**ZNF219, Zinc finger protein 219 in Homo sapiens [Q9P2Y4]**

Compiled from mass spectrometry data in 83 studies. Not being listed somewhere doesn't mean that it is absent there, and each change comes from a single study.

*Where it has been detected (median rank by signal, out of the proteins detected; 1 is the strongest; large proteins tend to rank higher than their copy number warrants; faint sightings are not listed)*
  medulloblastoma tumor  no. 1600 of 8300 (1 study)
  neural stem cells  no. 1700 of 8400 (2 studies, 1300 to 2000)
  pancreatic cancer cells  no. 1400 of 4000 (1 study)
  MAST109 cells  no. 2600 of 8700 (1 study)
  brainstem organoids  no. 1500 of 3000 (1 study)
  medulloblastoma  no. 2500 of 7700 (2 studies, 1500 to 3400)
  telencephalic organoids  no. 2300 of 5900 (1 study)
  hESC-derived organoids  no. 2500 of 7200 (1 study)
  PEER cells  no. 1800 of 3400 (1 study)
  iPSC-derived neurons  no. 2700 of 7500 (2 studies, 1500 to 3900)
  embryonic stem cells  no. 2600 of 7200 (5 studies, 1600 to 5000)
  neural progenitor cells  no. 2700 of 7300 (3 studies, 2400 to 2800)
  Mast97 cells  no. 3000 of 8700 (1 study)
  KCNR cells  no. 3200 of 8700 (1 study)
  induced pluripotent stem cells  no. 3100 of 7700 (12 studies, middle half 2700 to 3500)
  stem cell-derived islets  no. 2400 of 4700 (1 study)
  embryoid bodies  no. 3200 of 7200 (1 study)
  D283 Med cells  no. 3800 of 9600 (1 study)
  cerebral organoids  no. 3400 of 7500 (3 studies, 1900 to 5200)
  iPSC-derived cardiomyocytes  no. 4300 of 11000 (1 study)
  double-positive cells  no. 3300 of 5800 (1 study)
  cancer cell lines  no. 3800 of 7300 (1 study)
  iPSC-derived neuronal cells  no. 3900 of 7600 (1 study)
  iPSC-derived endothelial cells  no. 3900 of 6700 (1 study)
  iPSC-derived midbrain progenitor cells  no. 3900 of 6700 (1 study)
  induced neurons  no. 4200 of 7600 (3 studies, 3500 to 5200)
  iPSC-derived cardiac cells  no. 4000 of 6800 (1 study)
  neurons  no. 3700 of 5800 (1 study)
  HepG2 cells  no. 4300 of 7800 (8 studies, middle half 3900 to 4800)
  foreskin fibroblasts  no. 4700 of 9000 (1 study)
  brain organoids (Homo sapiens with Oropouche virus)  no. 3600 of 5200 (1 study)
  SH-SY5Y cells  no. 4700 of 8700 (7 studies, 3000 to 5900)
  iPSC-derived neural cells  no. 4700 of 8300 (1 study)
  differentiated neural progenitor cells  no. 4000 of 5900 (1 study)
  VL-17A cells  no. 4100 of 6100 (1 study)
  prostate cancer cells  no. 5400 of 9600 (1 study)
  A549 cells  no. 4500 of 6700 (2 studies, 4100 to 4900)
  Merkel cell carcinoma xenograft tumor (Homo sapiens with Mus musculus)  no. 7000 of 11000 (1 study)

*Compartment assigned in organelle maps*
  nucleus  iNeurons

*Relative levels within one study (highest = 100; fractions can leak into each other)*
  autonomic ganglia cancer cell lines 100, bone cancer cell lines 81, endometrium cancer cell lines 60, upper aerodigestive tract cancer cell lines 56, down to thyroid cancer cells 6
  embryoid bodies 100, induced pluripotent stem cells 47, foreskin fibroblasts 12
  embryoid bodies 100, embryonic stem cells 77, foreskin fibroblasts 48
  BE-13 cells 100, PEER cells 95, HPB-ALL cells 50, REH cells 37, down to ALL-PO cells 12
  fractions of neural stem cells: nucleus 100, whole 35, cytosol 11

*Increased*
  prototypic OROV BeAn infection vs mock [brain organoids derived from human induced pluripotent stem cells]: 1.7× (n=3)
  day 25 vs day 0 of differentiation [human cerebral organoids derived from stem cells]: 1.3× (n=4)
  embryoid bodies vs iPSCs [embryoid bodies differentiated from human hi12 iPSCs vs human hi12 induced pluripotent stem cells]: 2.1× (n=3)
  hypoxia (1% O2, 1 week) vs normoxia (21% O2) [human HEK293 wild-type cells]: 2.1× (n=3)
  doxycycline-induced SPG7 E409Q vs uninduced (DMSO) [human HEK cells with inducible His-tagged SPG7]: 1.9× (n=5)
  MG132 (from 2 h after infection) vs no MG132, in vaccinia virus infection at 12 h [human HFFF-TERT fibroblasts]: 1.7× (n=3)
  iPSC 201B7 vs parental dermal fibroblasts [human induced pluripotent stem cells 201B7 vs human dermal fibroblasts HDF1388 in culture]: quantified only in iPSC (n=3)
  day 7 of differentiation vs day 0 iPSCs [human Ff-I01 iPSCs differentiated into hepatocyte-like cells in 2D culture]: 1.9× (n=3)
  day 9 of differentiation vs day 0 iPSCs [human Ff-I01 iPSCs differentiated into hepatocyte-like cells in 2D culture]: 1.6× (n=3)
  large cell neuroendocrine carcinoma vs adenocarcinoma [early-stage non-small cell lung cancer tumours]: 2× (n=10)
  co-culture with MDA-MB-231 cells (24 h, Transwell) vs culture alone [human MCF7 breast cancer cells]: 1.3× (n=3)
  differentiated vs undifferentiated, wild type [human SH-SY5Y neuroblastoma cells]: 1.6× (n=3)
  4 days vs 0 min of differentiation [human pluripotent stem cells differentiating into cerebral organoids]: 1.5× (n=4)
  8 days vs 0 min of differentiation [human pluripotent stem cells differentiating into cerebral organoids]: 1.5× (n=4)
  DOT1L inhibitor plus EZH2 inhibitor vs DMSO [human SU-DHL-6 diffuse large B cell lymphoma cells]: 1.6× (n=4)

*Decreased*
  cisplatin vs dimethylformamide vehicle [human A549 lung carcinoma cells]: 1.6× (n=5)
  differentiated cells vs stem cells [differentiated epithelial cells of human colon organoids grown in vitro vs stem cells of human colon organoids grown in vitro]: 2.3× (n=3)
  cortical organoids (IDMA medium) vs undifferentiated iPSCs [10-week cortical organoids differentiated from human induced pluripotent stem cells vs human induced pluripotent stem cells (UCLiOO017-A-1 line)]: quantified only in iPSC (n=3)
  embryoid body differentiation vs undifferentiated stem cells [embryoid bodies differentiated from human HS980 embryonic stem cells vs human HS980 embryonic stem cells]: 1.7× (n=3)
  DAP5 shRNA knockdown vs non-targeting shRNA [human H9 embryonic stem cells grown on Matrigel after passage on mouse feeder fibroblasts]: 2× (n=4)
  induced hepatocytes vs iPSCs, both control [induced hepatocytes differentiated from human iPSCs in culture vs human induced pluripotent stem cells]: 3.2× (n=5)
  Ngn2-induced neurons (18 days) vs hiPSCs [human hiPSC-derived Ngn2-induced neurons vs human hiPSCs]: 2.9× (n=2)
  day 1 vs day 0 of neuronal differentiation [H9 human embryonic stem cells differentiating into induced neurons by NGN2 induction]: 1.7× (n=2)
  day 2 vs day 0 of neuronal differentiation [H9 human embryonic stem cells differentiating into induced neurons by NGN2 induction]: 1.6× (n=2)
  day 4 vs day 0 of neuronal differentiation [H9 human embryonic stem cells differentiating into induced neurons by NGN2 induction]: 1.6× (n=2)
  day 6 vs day 0 of neuronal differentiation [H9 human embryonic stem cells differentiating into induced neurons by NGN2 induction]: 1.4× (n=2)
  day 10 vs day 0 of neuronal differentiation [H9 human embryonic stem cells differentiating into induced neurons by NGN2 induction]: 1.3× (n=2)
  day 7 of neuronal induction vs undifferentiated iPSCs [human iPSC-derived cells carrying doxycycline-inducible NGN2, cultured feeder-free]: 2× (n=3)
  day 60 vs day 5 of maturation, wild type [human iPSC-derived cardiomyocytes]: quantified only in WT day 5 (n=3)
  day 17 of differentiation vs day 0 [human induced pluripotent stem cells differentiated into keratinocytes in culture]: 3.3× (n=5)
  day 10 of neuronal differentiation vs undifferentiated iPSCs [human KOLF2.1J iPSCs differentiated into neurons in culture]: 1.5× (n=5)
  day 14 of neuronal differentiation vs undifferentiated iPSCs [human KOLF2.1J iPSCs differentiated into neurons in culture]: 2.6× (n=5)
  day 21 of neuronal differentiation vs undifferentiated iPSCs [human KOLF2.1J iPSCs differentiated into neurons in culture]: 3.3× (n=5)
  day 28 of neuronal differentiation vs undifferentiated iPSCs [human KOLF2.1J iPSCs differentiated into neurons in culture]: 4.6× (n=5)
  day 4 of differentiation vs day 0 iPSCs [human Ff-I01 iPSCs differentiated into hepatocyte-like cells in 2D culture]: 1.5× (n=2)
  day 13 of differentiation vs day 0 iPSCs [human Ff-I01 iPSCs differentiated into hepatocyte-like cells in 2D culture]: 2× (n=3)
  day 17 of differentiation vs day 0 iPSCs [human Ff-I01 iPSCs differentiated into hepatocyte-like cells in 2D culture]: 2.7× (n=2)
  day 21 of differentiation vs day 0 iPSCs [human Ff-I01 iPSCs differentiated into hepatocyte-like cells in 2D culture]: 3× (n=3)
  triciribine (24 h) vs DMSO (24 h) [human KASUMI-10 acute lymphoblastic leukemia cells]: 1.5× (n=4)
  day 59 duct-like organoids vs day 13 pancreatic progenitors [pancreatic cells differentiated in vitro from human embryonic stem cell line HUES8]: 1.7× (n=3)
  day 8 vs day 0 of neuronal induction, 2D culture [human ReNcell neural stem cells differentiated into neurons]: 1.3× (n=2)
  day 18 vs day 0 of neuronal induction, 2D culture [human ReNcell neural stem cells differentiated into neurons]: 1.8× (n=2)
  day 8 vs day 0 of neuronal induction, 3D culture [human ReNcell neural stem cells differentiated into neurons]: 1.6× (n=2)
  day 18 vs day 0 of neuronal induction, 3D culture [human ReNcell neural stem cells differentiated into neurons]: 1.9× (n=2)
  day 60 vs day 40 [intact dorsal forebrain-enriched telencephalic organoids grown from human H9 embryonic stem cells]: 1.4× (n=3)
  2% DMSO vs N2B27 medium without DMSO [human naive pluripotent stem cells differentiated in 2D culture toward trophectoderm]: 1.7×
  100 mM ethanol for 48 h vs untreated [human VL-17A cells (HepG2 derivative overexpressing alcohol dehydrogenase and CYP2E1)]: 1.5× (n=5)

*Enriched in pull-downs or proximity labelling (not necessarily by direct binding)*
  HDAC1-FLAG pull-down vs control pull-down [anti-FLAG pull-downs from human HAP1 cells]: 490× (n=3)
  MBD3-3xFLAG pull-down vs untagged control pull-down [anti-FLAG pull-downs from nuclear extract of human induced pluripotent stem cells]: quantified only in MBD3-FLAG (n=3)
  anti-GATA4 pull-down from wild-type vs GATA4-knockout cells [anti-GATA4 pull-downs from nuclear extracts of human iPSC-derived cardiac progenitors]: quantified only in wild type (n=3)
  P525L FUS-eGFP pull-down vs untargeted control pull-down [anti-GFP pull-downs from human iPSC-derived neurons]: quantified only in FUS P525L (n=3)
  probe 5a (2 µM, 1 h) vs DMSO [probe-labelled proteins enriched by NeutrAvidin pull-down from human Jurkat cells]: 7.6× (n=3)

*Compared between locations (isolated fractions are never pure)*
  nucleus vs cytosol, resting cells [Homo sapiens CD4+ T cells]: 3.1× higher (n=3)
  foreskin fibroblasts vs H9 embryonic stem cells [Homo sapiens]: 1.6× lower (n=3)
  HT-29 cells vs iPSCs [Homo sapiens]: 4.5× lower (n=3)
  HUVECs vs iPSCs [Homo sapiens]: quantified only in iPSC (n=3)
  nucleus vs whole cell input [human neural stem cells]: 2.9× higher (n=4)
  nucleus vs cytosol [human neural stem cells]: 8.3× higher (n=4)
  hSYN1::dTomato+ neurons vs SOX2::EGFP+ progenitors at day 40 [Homo sapiens]: 1.8× lower (n=3)
  hSYN1::dTomato+ neurons vs SOX2::EGFP+ progenitors at day 60 [Homo sapiens]: 1.9× lower (n=3)
  hSYN1::dTomato+ neurons vs SOX2::EGFP+ progenitors at day 90 [Homo sapiens]: 1.6× lower (n=3)
  hSYN1::dTomato+ neurons vs SOX2::EGFP+ progenitors at day 120 [Homo sapiens]: 1.5× lower (n=3)
  RKO cells vs iPSCs [Homo sapiens]: 4.2× lower (n=3)

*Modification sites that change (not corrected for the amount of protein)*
  S10 phosphorylation (Q9P2Y4): 10% serum (10 min) vs untreated [human BT-474 cells]: 2× higher (n=4)
  S10 phosphorylation (Q9P2Y4): 1Ins analog (10 nM, 15 min) vs unstimulated [human SH-SY5Y neuroblastoma cells, serum-starved for 4 h]: quantified only in 1Ins analog (n=6)
  S114 phosphorylation (Q9P2Y4): 4 days vs 0 min of differentiation [human pluripotent stem cells differentiating into cerebral organoids]: 2× higher (n=4)
  S114 phosphorylation (Q9P2Y4): 8 days vs 0 min of differentiation [human pluripotent stem cells differentiating into cerebral organoids]: 2.3× higher (n=4)
  S16 phosphorylation (Q9P2Y4): 4 days vs 0 min of differentiation [human pluripotent stem cells differentiating into cerebral organoids]: 1.4× higher (n=4)
  S16 phosphorylation (Q9P2Y4): 8 days vs 0 min of differentiation [human pluripotent stem cells differentiating into cerebral organoids]: 1.4× higher (n=4)
  S684 phosphorylation (Q9P2Y4): 4 days vs 0 min of differentiation [human pluripotent stem cells differentiating into cerebral organoids]: 1.6× higher (n=4)
  S698 phosphorylation (Q9P2Y4): 4 days vs 0 min of differentiation [human pluripotent stem cells differentiating into cerebral organoids]: 1.8× higher (n=4)
  S698 phosphorylation (Q9P2Y4): 8 days vs 0 min of differentiation [human pluripotent stem cells differentiating into cerebral organoids]: 1.7× higher (n=4)
  T106 phosphorylation (Q9P2Y4): 1 day vs 0 min of differentiation [human pluripotent stem cells differentiating into cerebral organoids]: 1.4× higher (n=4)
  T106 phosphorylation (Q9P2Y4): 4 days vs 0 min of differentiation [human pluripotent stem cells differentiating into cerebral organoids]: 2.1× higher (n=4)
  T106 phosphorylation (Q9P2Y4): 8 days vs 0 min of differentiation [human pluripotent stem cells differentiating into cerebral organoids]: 2.7× higher (n=4)
  T257 phosphorylation (Q9P2Y4): 10% serum (10 min) vs untreated [human HepG2 cells]: 220× higher (n=4)
  T257 phosphorylation (Q9P2Y4): 4 days vs 0 min of differentiation [human pluripotent stem cells differentiating into cerebral organoids]: 1.7× higher (n=4)
  T257 phosphorylation (Q9P2Y4): 8 days vs 0 min of differentiation [human pluripotent stem cells differentiating into cerebral organoids]: 1.8× higher (n=4)
  T259 phosphorylation (Q9P2Y4): 10% serum (10 min) vs untreated [human BT-474 cells]: 6.8× lower (n=4)
  T259 phosphorylation (Q9P2Y4): 8 days vs 0 min of differentiation [human pluripotent stem cells differentiating into cerebral organoids]: 1.5× higher (n=4)